UQCRC1 Ubiquinol-cytochrome c reductase core protein 1, Gallus gallus

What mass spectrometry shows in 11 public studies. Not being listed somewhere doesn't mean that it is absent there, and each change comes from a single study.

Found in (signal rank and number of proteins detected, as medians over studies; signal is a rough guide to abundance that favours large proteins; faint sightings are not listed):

• liver; rank 98 of 3300 (2 studies, 71 to 120)
• brain; rank 360 of 6300 (1 study)
• bursa of Fabricius (Gallus gallus with Reticuloendotheliosis virus); rank 360 of 5600 (1 study)
• chondrogenic micromass culture; rank 370 of 5900 (1 study)
• breast muscle; rank 100 of 400 (1 study)
• DT40 cells; rank 400 of 5100 (2 studies, 320 to 480)
• midbrain; rank 490 of 5800 (1 study)
• skeletal muscle; rank 210 of 1000 (1 study)

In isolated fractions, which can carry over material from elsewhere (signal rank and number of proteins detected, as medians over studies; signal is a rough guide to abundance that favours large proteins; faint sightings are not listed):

• pectoralis major muscle, sarcoplasmic reticulum; rank 58 of 1700 (1 study)

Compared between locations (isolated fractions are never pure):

• Gallus gallus embryo cells; migrasomes (trypsin) vs cell body: 2.8× higher (n=2)